# Als2cl – ALS2 C-terminal-like protein in Mus musculus

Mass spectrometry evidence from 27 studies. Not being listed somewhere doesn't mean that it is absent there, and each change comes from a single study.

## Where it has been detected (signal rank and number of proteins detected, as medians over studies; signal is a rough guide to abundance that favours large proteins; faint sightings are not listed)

- naive CD4+ T cells | rank 2400 of 4200 (2 studies, 2200 to 2700)
- iKras PDAC cells | rank 3100 of 5100 (1 study)
- podocytes | rank 4000 of 7400 (1 study)
- CD8+ T cells | rank 4000 of 6500 (1 study)
- bEnd.3 cells | rank 3700 of 5600 (1 study)
- CD4+ T cells | rank 4200 of 7200 (2 studies, 3700 to 4700)
- liver | rank 4300 of 7300 (11 studies, middle half 4200 to 4900)
- MH22a cells | rank 4000 of 6300 (1 study)
- glomeruli | rank 5600 of 9700 (1 study)
- kidney | rank 6000 of 11000 (1 study)
- Th2 cells | rank 5000 of 7200 (1 study)
- brain | rank 7100 of 11000 (1 study)

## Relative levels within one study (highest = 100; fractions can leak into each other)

- liver 100, kidney 73, brain 46

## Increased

- primary CD4+ T cells from mice transduced with a Foxk1 vector vs primary CD4+ T cells from mice transduced with an empty vector; FOXK1 overexpression vs empty vector, both activated with CD3/CD28 for 48 h: quantified only in FOXK1 48 h (n=4)
- mouse kidney medullary (KM) cells; ethanol vs untreated, in wild-type cells: quantified only in WT EtOH (n=3)
- cytoplasmic fraction of livers from 3-month-old C57BL/6 mice; hepatocyte-specific Atg7 knockout vs control: 2.7x

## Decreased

- primary CD4+ T cells from mice transduced with an empty vector; CD3/CD28 activation for 24 h vs non-stimulated, empty vector: 2.6x (n=4)
- primary CD4+ T cells from mice transduced with an empty vector; CD3/CD28 activation for 48 h vs non-stimulated, empty vector: quantified only in Control unstimulated (n=4)
- CD8+ T cells from wild-type mice; CD3/CD28 stimulation for 48 h vs not stimulated, Foxk1 knockout: 1.9x (n=4)
- immortalized adult-derived mouse microglial (IMG) cells; LPS (24 h) vs untreated, in Kdm5b knockout cells: 1.8x (n=3)
- liver of mice; CDAHFD vs regular chow: 1.9x (n=6)

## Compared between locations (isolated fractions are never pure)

- Mus musculus; liver vs brain: 2.2x higher (n=2)

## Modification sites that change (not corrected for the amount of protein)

- S636 phosphorylation (Q60I26): mouse NMuMG mammary epithelial cells stably expressing the indicated construct; Fgfr2 lacking exon 18 overexpression vs GFP: 1.7x lower (n=4)
- S636 phosphorylation (Q60I26): mouse NMuMG mammary epithelial cells stably expressing the indicated construct; Fgfr2 lacking exon 18 vs full-length Fgfr2: 1.6x lower (n=4)